## Pseudomonas putida KT2440 isoprenol-producing strain: CRISPRi knockdown of PP_0812, PP_0813 and PP_0814 versus control strain

Pseudomonas putida KT2440 engineered for isoprenol production was given a CRISPR interference array, which uses dead Cas9 to block transcription of the target genes. The guides here target PP_0812 to PP_0814, which encode subunits of cytochrome bo3 ubiquinol oxidase (the cyo operon), one of several terminal oxidases that P. putida can use to pass electrons to oxygen. The strain is compared with the control strain of the same screening round.

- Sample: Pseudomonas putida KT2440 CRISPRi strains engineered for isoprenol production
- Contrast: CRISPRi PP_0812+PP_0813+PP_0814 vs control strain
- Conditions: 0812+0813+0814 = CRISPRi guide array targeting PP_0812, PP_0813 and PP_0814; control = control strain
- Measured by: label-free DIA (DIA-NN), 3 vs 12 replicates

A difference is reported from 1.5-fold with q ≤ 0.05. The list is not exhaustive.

Of 1893 proteins tested, 124 were higher and 119 lower in “0812+0813+0814” than in “control”.

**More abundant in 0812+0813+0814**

| symbol | description | fold change | q |
| --- | --- | --- | --- |
| pntAA | proton-translocating NAD(P)(+) transhydrogenase | 49× | 7e-06 |
| PP_3612 | TonB-dependent receptor | 22× | 0.03 |
| pntB | NAD(P) transhydrogenase subunit beta | 20× | 5e-06 |
| fumC-I | Fumarate hydratase class II | 15× | 0.0002 |
| pvdM | Dipeptidase | 13× | 0.0005 |
| PP_4785 | Sel1 repeat family protein | 7.6× | 0.0002 |
| PP_4748 | Amino acid ABC transporter, periplasmic amino acid-binding protein | 7× | 0.009 |
| PP_4362 | HPt domain-containing protein | 6.2× | 0.003 |
| PP_2006 | TULIP family P47-like protein | 5.9× | 0.02 |
| yfcH | Conserved protein with NAD(P)-binding Rossmann-fold domain | 5.6× | 0.01 |
| phnW | 2-aminoethylphosphonate--pyruvate transaminase | 5.2× | 0.0004 |
| PP_2345 | PepSY domain-containing protein | 5.1× | 0.01 |
| fpvA | Outer membrane ferripyoverdine receptor FpvA, TonB-dependent | 4.9× | 0.009 |
| phnX | Phosphonoacetaldehyde hydrolase | 4.5× | 0.0002 |
| ruvA | Holliday junction branch migration complex subunit RuvA | 4.5× | 0.006 |
| exbB | Biopolymer transport protein ExbB | 4.4× | 0.002 |
| cspD | Cold shock-like protein CspD | 4.4× | 0.0003 |
| livF-II | High-affinity branched-chain amino acid transport ATP-binding protein | 4.4× | 0.002 |
| PP_0619 | Branched-chain amino acid ABC transporter, periplasmic amino acid-binding protein | 4.3× | 0.02 |
| pvdY | Hydroxyproline acetylase | 4.2× | 0.008 |
| bioH | Pimeloyl-[acp] methyl ester esterase | 4.1× | 0.02 |
| hyi | Hydroxypyruvate isomerase | 4.1× | 0.04 |
| braF | High-affinity branched-chain amino acid transport ATP-binding protein BraF | 4× | 0.007 |
| PP_2380 | Transporter | 3.8× | 0.001 |
| cioA | Ubiquinol oxidase subunit I, cyanide insensitive | 3.5× | 0.007 |
| ccoP-II | Cbb3-type cytochrome c oxidase subunit | 3.4× | 0.01 |
| PP_4555 | YCII-related domain-containing protein | 3.4× | 0.006 |
| wbpM | Polysaccharide biosynthesis protein | 3.3× | 0.03 |
| flgL | Flagellar hook-associated protein FlgL | 3.2× | 0.005 |
| PP_4652 | Membrane protein | 3.2× | 0.005 |
| PP_4616 | YebG family protein | 3.2× | 0.02 |
| PP_4554 | Activator of Hsp90 ATPase homologue 1-like C-terminal domain-containing protein | 3.2× | 0.002 |
| ydcS | Polyamine ABC transporter, periplasmic polyamine-binding protein | 3.1× | 0.004 |
| prpD | 2-methylcitrate dehydratase | 3.1× | 0.01 |
| PP_5023 | Amino acid ABC transporter, permease protein | 3× | 0.02 |
| PP_1190 | DUF1456 family protein | 2.9× | 0.006 |
| PP_0887 | histidine kinase | 2.8× | 0.01 |
| PP_0765 | Adhesin | 2.8× | 0.0001 |
| patD | Medium chain aldehyde dehydrogenase | 2.8× | 0.02 |
| yhdX | Amino acid ABC transporter-permease subunit | 2.8× | 0.01 |
| PP_1959 | Uncharacterized protein | 2.7× | 0.005 |
| ccoO-I | Cytochrome c oxidase subunit, cbb3-type | 2.7× | 0.007 |
| PP_3155 | Outer membrane ferric siderophore receptor | 2.7× | 0.02 |
| PP_2794 | Oxidoreductase, short chain dehydrogenase/reductase family | 2.7× | 0.02 |
| ndh | NADH dehydrogenase | 2.7× | 0.006 |
| PP_1686 | Glutathione peroxidase | 2.7× | 0.007 |
| PP_2793 | Acyl-CoA dehydrogenase family protein | 2.6× | 0.007 |
| PP_2792 | DUF6285 domain-containing protein | 2.6× | 4e-05 |
| cumA | Multicopper oxidase | 2.5× | 0.03 |
| ispF | 2-C-methyl-D-erythritol 2,4-cyclodiphosphate synthase | 2.5× | 0.005 |
| PP_4521 | Aerotaxis receptor | 2.5× | 0.02 |
| PP_2144 | Transcriptional regulator, TetR family | 2.5× | 0.007 |
| PP_5378 | Metal-binding protein | 2.4× | 0.01 |
| PP_5737 | Uncharacterized protein | 2.4× | 0.001 |
| ampD | 1,6-anhydro-N-acetylmuramyl-L-alanine amidase AmpD | 2.4× | 0.04 |
| PP_0913 | Imelysin-like domain-containing protein | 2.4× | 2e-05 |
| fadD-I | Long-chain-fatty-acid--CoA ligase | 2.3× | 0.02 |
| PP_3705 | GAF domain-containing protein | 2.3× | 0.001 |
| ohr | Organic hydroperoxide resistance protein | 2.3× | 0.01 |
| ppgL | L-alpha-hydroxyglutaric acid gamma-lactonase | 2.3× | 0.05 |
| hupA | DNA-binding protein HU-alpha | 2.2× | 0.04 |
| PP_2791 | Aminoglycoside phosphotransferase | 2.2× | 0.02 |
| PP_4867 | Branched-chain amino acid ABC transporter, periplasmic amino acid-binding protein (BraC-like) | 2.2× | 4e-06 |
| copA-II | Copper resistance protein A | 2.2× | 0.02 |
| cpo | Non-heme chloroperoxidase | 2.2× | 0.04 |
| PP_2332 | Putative ATP-dependent zinc protease domain-containing protein | 2.2× | 0.008 |
| PP_4177 | Pirin family protein | 2.2× | 0.03 |
| PP_1816 | Alcohol dehydrogenase, zinc-containing | 2.2× | 0.02 |
| PP_0412 | Polyamine ABC transporter, periplasmic polyamine-binding protein | 2.1× | 0.003 |
| moeA | Molybdopterin molybdenumtransferase | 2.1× | 0.002 |
| fusB | Elongation factor G 2 | 2.1× | 0.01 |
| pepP | Proline aminopeptidase P II | 2.1× | 0.05 |
| gtsA | Mannose/glucose ABC transporter, glucose-binding periplasmic protein | 2× | 3e-09 |
| PP_5329 | Phosphate-binding protein | 2× | 0.03 |
| bkdB | Dihydrolipoamide acetyltransferase component of pyruvate dehydrogenase complex | 2× | 0.01 |
| PP_1519 | Lipoprotein | 2× | 0.0008 |
| PP_4260 | FixH family protein | 2× | 0.05 |
| psd | Phosphatidylserine decarboxylase proenzyme | 1.9× | 0.02 |
| ppkB | ADP/GDP-polyphosphate phosphotransferase | 1.9× | 0.003 |
| map | Methionine aminopeptidase | 1.9× | 0.004 |
| PP_0576 | Lipoprotein | 1.9× | 0.02 |
| PP_2294 | Uncharacterized protein | 1.9× | 0.02 |
| yihS | Aldose-ketose isomerase | 1.9× | 0.002 |
| PP_1235 | thioredoxin-dependent peroxiredoxin | 1.9× | 0.02 |
| fdoG | Formate dehydrogenase-O major subunit | 1.9× | 0.0004 |
| PP_2442 | UPF0502 protein PP_2442 | 1.9× | 0.008 |
| PP_0766 | DUF1329 domain-containing protein | 1.8× | 3e-06 |
| cheZ | Protein phosphatase CheZ | 1.8× | 0.03 |
| ycgB | Type IV piliation protein | 1.8× | 0.007 |
| gntT | D-gluconate transporter | 1.8× | 0.007 |
| oprB-I | Carbohydrate-selective porin | 1.8× | 4e-05 |
| mpl | UDP-N-acetylmuramate--L-alanyl-gamma-D-glutamyl-meso-2,6-diaminoheptandioate ligase | 1.8× | 0.0008 |
| PP_5332 | Putative glucose-6-phosphate 1-epimerase | 1.8× | 0.04 |
| PP_0020 | Uncharacterized protein | 1.8× | 0.04 |
| dpkA | Delta 1-piperideine-2-carboxylate reductase | 1.8× | 0.03 |
| hisB | Imidazoleglycerol-phosphate dehydratase | 1.8× | 0.02 |
| cbcX | Choline / betaine / carnitine ABC transporter-substrate binding protein | 1.7× | 0.006 |
| urtE | Urea ABC transporter, ATP-binding protein | 1.7× | 0.02 |
| PP_3134 | Transferase | 1.7× | 0.04 |
| PP_0541 | Acetyltransferase, GNAT family | 1.7× | 0.002 |
| sbcC | Exonuclease SbcC | 1.7× | 0.03 |
| PP_0998 | DUF5064 domain-containing protein | 1.7× | 0.05 |
| pilH | Protein PilH | 1.6× | 0.03 |
| gtsB | Mannose/glucose ABC transporter, permease protein | 1.6× | 0.002 |
| gltJ | Glutamate / aspartate ABC transporter-permease subunit | 1.6× | 0.005 |
| PP_1157 | Acetolactate synthase | 1.6× | 6e-05 |
| bglX | beta-glucosidase | 1.6× | 0.05 |
| ansB | Glutaminase-asparaginase | 1.6× | 0.008 |
| pta | Phosphate acetyltransferase | 1.6× | 0.03 |
| PP_5039 | DUF924 domain-containing protein | 1.6× | 0.03 |
| hemL | Glutamate-1-semialdehyde 2,1-aminomutase | 1.6× | 0.05 |
| pdxJ | Pyridoxine 5'-phosphate synthase | 1.6× | 0.002 |
| regA | Photosynthetic apparatus regulatory protein RegA | 1.6× | 0.001 |
| yhdW | Amino-acid ABC transporter-binding protein YhdW | 1.6× | 0.0005 |
| PP_1633 | Quorum-sensing-regulated virulence factor | 1.6× | 0.03 |
| gtsC | Mannose/glucose ABC transporter, permease protein | 1.6× | 0.05 |
| gltI | Glutamate / aspartate ABC transporter-periplasmic binding protein | 1.6× | 5e-06 |
| PP_1322 | Lipoprotein | 1.5× | 0.01 |
| PP_1372 | AAA+ ATPase domain-containing protein | 1.5× | 0.04 |
| hisF | Imidazole glycerol phosphate synthase subunit HisF | 1.5× | 0.03 |
| cysE | serine O-acetyltransferase | 1.5× | 0.005 |
| urtA | Urea ABC transporter, periplasmic protein | 1.5× | 0.002 |
| artJ | L-arginine ABC transporter-periplasmic binding subunit | 1.5× | 0.001 |
| spuD | Spermidine/putrescine ABC transporter-periplasmic subunit | 1.5× | 5e-05 |

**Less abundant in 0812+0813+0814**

| gene | name | fold change | q |
| --- | --- | --- | --- |
| cyoA | Ubiquinol oxidase subunit 2 | 27× | 5e-15 |
| PP_2663 | GfdT protein | 12× | 0.0001 |
| PP_5488 | Uncharacterized protein | 9.1× | 0.05 |
| aldB-II | Aldehyde dehydrogenase | 8.3× | 4e-05 |
| emrA | Multidrug efflux transport system-membrane fusion protein | 6.9× | 6e-07 |
| rarA | Replication-associated recombination protein A | 6.8× | 0.004 |
| PP_1658 | Nucleoprotein/polynucleotide-associated enzyme | 6.2× | 0.001 |
| pedE | Quinoprotein alcohol dehydrogenase PedE | 6× | 0.0003 |
| lolB | Outer-membrane lipoprotein LolB | 5.2× | 0.007 |
| PP_5133 | DUF2868 domain-containing protein | 5.1× | 0.04 |
| PP_0375 | Prolyl oligopeptidase family protein | 5× | 2e-05 |
| hexR | HTH-type transcriptional regulator HexR | 5× | 0.03 |
| PP_4856 | Bacterioferritin | 4.9× | 0.001 |
| capB | Cold shock protein CapB | 4.4× | 6e-05 |
| rseP | Zinc metalloprotease | 4.3× | 0.03 |
| lipA | Lipoyl synthase | 4.2× | 1e-05 |
| PP_2052 | Bifunctional enzyme: sugar-phosphatase/mannitol-1-phosphate 5-dehydrogenase | 3.9× | 0.0005 |
| pqqE | PqqA peptide cyclase | 3.6× | 3e-05 |
| aceA | Isocitrate lyase | 3.6× | 0.0002 |
| PP_1526 | Beta-(1-3)-glucosyl transferase | 3.3× | 0.006 |
| sucC | Succinate--CoA ligase [ADP-forming] subunit beta | 3.3× | 2e-11 |
| PP_2666 | Rhodanese domain-containing protein | 3.2× | 0.0004 |
| pqqC | Pyrroloquinoline-quinone synthase | 3.1× | 6e-07 |
| PP_4911 | ABC-type transport auxiliary lipoprotein component domain-containing protein | 2.9× | 5e-06 |
| gcvP1 | Glycine dehydrogenase (decarboxylating) 1 | 2.9× | 5e-05 |
| sucD | Succinate--CoA ligase | 2.9× | 6e-09 |
| PP_5114 | Ribosomal RNA small subunit methyltransferase D | 2.7× | 0.04 |
| rpmA | Large ribosomal subunit protein bL27 | 2.7× | 0.0003 |
| PP_1389 | Oxaloacetate decarboxylase | 2.7× | 0.0002 |
| kguE | Epimerase | 2.7× | 5e-06 |
| pqqB | Coenzyme PQQ synthesis protein B | 2.6× | 5e-05 |
| dadA2 | D-amino acid dehydrogenase 2 | 2.5× | 0.0005 |
| PP_0019 | Transcriptional regulator | 2.5× | 0.006 |
| glpK | Glycerol kinase | 2.4× | 1e-06 |
| PP_0168 | Surface adhesion protein | 2.4× | 0.01 |
| ptxS | HTH-type transcriptional regulator PtxS | 2.4× | 4e-05 |
| xenB | Xenobiotic reductase B | 2.4× | 0.02 |
| deaD | ATP-dependent RNA helicase DeaD | 2.3× | 5e-05 |
| kefA | Mechanosensitive channel protein, intermediate (Smaller, MscS-like) conductance, K+ efflux | 2.3× | 0.05 |
| rluD | Pseudouridine synthase | 2.3× | 0.003 |
| PP_3359 | Hydroxycinnamic acid degradation regulator | 2.2× | 0.04 |
| rluB | Pseudouridine synthase | 2.2× | 1e-05 |
| ribA | GTP cyclohydrolase-2 | 2.2× | 0.002 |
| hmgA | Homogentisate 1,2-dioxygenase | 2.1× | 0.04 |
| queA | S-adenosylmethionine:tRNA ribosyltransferase-isomerase | 2.1× | 0.02 |
| fliM | Flagellar motor switch protein FliM | 2.1× | 0.0002 |
| PP_0596 | Omega-amino acid--pyruvate aminotransferase | 2.1× | 9e-05 |
| PP_3383 | Gluconate 2-dehydrogenase flavoprotein subunit | 2.1× | 0.002 |
| dksA | RNA polymerase-binding transcription factor DksA | 2× | 0.001 |
| PP_1795 | Uncharacterized protein | 2× | 0.02 |
| PP_2182 | ProQ/FinO domain-containing protein | 2× | 0.002 |
| PP_3693 | Transcriptional regulator MvaT, P16 subunit | 1.9× | 0.001 |
| PP_2140 | PasA protein | 1.9× | 0.03 |
| PP_2002 | Enzyme | 1.9× | 0.04 |
| sdhB | Succinate dehydrogenase iron-sulfur subunit | 1.9× | 6e-07 |
| PP_3406 | Acetyltransferase, GNAT family | 1.9× | 0.009 |
| PP_5661 | Lipoprotein | 1.8× | 0.04 |
| algC | Phosphomannomutase/phosphoglucomutase | 1.8× | 0.0009 |
| oxyR | Hydrogen peroxide-inducible genes activator | 1.8× | 0.005 |
| PP_1191 | Dual-specificity RNA pseudouridine synthase RluF | 1.8× | 0.006 |
| kguK | 2-ketogluconokinase | 1.8× | 0.0004 |
| PP_4682 | Uncharacterized protein | 1.8× | 0.04 |
| thiC | Phosphomethylpyrimidine synthase | 1.8× | 5e-05 |
| ybiT | ATP-binding component of a transport system | 1.8× | 6e-05 |
| pabA | Aminodeoxychorismate synthase / para-aminobenzoate synthase multi-enzyme complex | 1.8× | 0.0001 |
| ydiJ | D-2-hydroxyglutarate dehydrogenase | 1.8× | 0.02 |
| ilvI | Acetolactate synthase | 1.7× | 5e-06 |
| rpsJ | Small ribosomal subunit protein uS10 | 1.7× | 2e-05 |
| ptxD | Phosphonate dehydrogenase | 1.7× | 0.0009 |
| sucB | Dihydrolipoyllysine-residue succinyltransferase component of 2-oxoglutarate dehydrogenase complex | 1.7× | 3e-08 |
| PP_0017 | Transcriptional regulator | 1.7× | 0.0004 |
| hmgC | Maleylacetoacetate isomerase | 1.7× | 0.02 |
| PP_4310 | Hydantoin racemase | 1.7× | 0.01 |
| mutL | DNA mismatch repair protein MutL | 1.7× | 0.01 |
| PP_5658 | Uncharacterized protein | 1.7× | 0.02 |
| PP_1398 | Flavin reductase like domain-containing protein | 1.7× | 0.01 |
| calB | Aldehyde dehydrogenase | 1.7× | 0.005 |
| PP_1503 | DUF4398 domain-containing protein | 1.7× | 0.007 |
| clpV | Protein ClpV1 | 1.7× | 0.007 |
| ureC | Urease subunit alpha | 1.7× | 0.04 |
| hpd | 4-hydroxyphenylpyruvate dioxygenase | 1.7× | 5e-06 |
| sucA | oxoglutarate dehydrogenase (succinyl-transferring) | 1.7× | 1e-06 |
| nuoE | NADH-quinone oxidoreductase subunit E | 1.7× | 0.03 |
| nrdB | Ribonucleoside-diphosphate reductase subunit beta | 1.7× | 0.006 |
| PP_4515 | Transcriptional regulator, MarR family | 1.6× | 0.01 |
| mmsA-I | methylmalonate-semialdehyde dehydrogenase (CoA acylating) | 1.6× | 0.008 |
| PP_2081 | Putative phosphoenolpyruvate synthase regulatory protein | 1.6× | 0.01 |
| gnuK | Gluconokinase | 1.6× | 0.004 |
| PP_2233 | Hydrolase, isochorismatase family | 1.6× | 0.01 |
| rpsH | Small ribosomal subunit protein uS8 | 1.6× | 6e-06 |
| rplI | Large ribosomal subunit protein bL9 | 1.6× | 0.0001 |
| PP_2128 | CheV-like chemotaxis protein | 1.6× | 0.03 |
| fnrA | DNA-binding transcriptional dual regulator | 1.6× | 0.002 |
| ahpC | Alkyl hydroperoxide reductase C | 1.6× | 0.002 |
| ppa | Inorganic pyrophosphatase | 1.6× | 0.002 |
| PP_0088 | Alkanal monooxygenase | 1.6× | 0.007 |
| rpoZ | DNA-directed RNA polymerase subunit omega | 1.6× | 0.002 |
| ilvC | Ketol-acid reductoisomerase (NADP(+)) | 1.6× | 4e-06 |
| sdhE | FAD assembly factor SdhE | 1.6× | 0.03 |
| rbfA | Ribosome-binding factor A | 1.6× | 0.001 |
| PP_1502 | OmpA family protein | 1.5× | 0.009 |
| gltB | L-glutamate synthase(NADPH) alpha subunit | 1.5× | 0.0005 |
| PP_4345 | Transcriptional regulator, GntR family | 1.5× | 0.04 |
| rplL | Large ribosomal subunit protein bL12 | 1.5× | 0.004 |
| ghrB | 2-ketoaldonate reductase / hydroxypyruvate/glyoxylate reductase | 1.5× | 0.0002 |
| thiI | tRNA sulfurtransferase | 1.5× | 0.01 |
| rpsD | Small ribosomal subunit protein uS4 | 1.5× | 0.0004 |
| PP_2129 | MOSC domain-containing protein | 1.5× | 0.006 |
| rpsQ | Small ribosomal subunit protein uS17 | 1.5× | 6e-05 |
| rplE | Large ribosomal subunit protein uL5 | 1.5× | 0.0002 |
| rpoA | DNA-directed RNA polymerase subunit alpha | 1.5× | 6e-05 |

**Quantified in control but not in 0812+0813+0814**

| gene | name | replicates detected |
| --- | --- | --- |
| cyoB | Cytochrome bo(3) ubiquinol oxidase subunit 1 | 12/12 |
| PP_1399 | Heme utilization protein | 12/12 |
| scpC | Propionyl-CoA:succinate CoA transferase | 12/12 |
| PP_2662 | Porin domain-containing protein | 11/12 |
| PP_2668 | ABC efflux transporter, ATP-binding protein | 12/12 |
| agmR | Glycerol metabolism activator | 11/12 |
| PP_0871 | Glycine betaine/carnitine/choline ABC transporter, permease protein | 11/12 |
| PP_2678 | Hydrolase | 10/12 |

cyoA is about 27-fold lower and cyoB was not detected in the knockdown, confirming repression of the bo3 oxidase. Other terminal oxidases rise, including the cyanide-insensitive oxidase cioA and the cbb3-type subunit ccoP-II. So do the NAD(P) transhydrogenase pntAA and pntB, fumarase fumC-I and several iron-uptake proteins (fpvA, pvdM, exbB, PP_3612).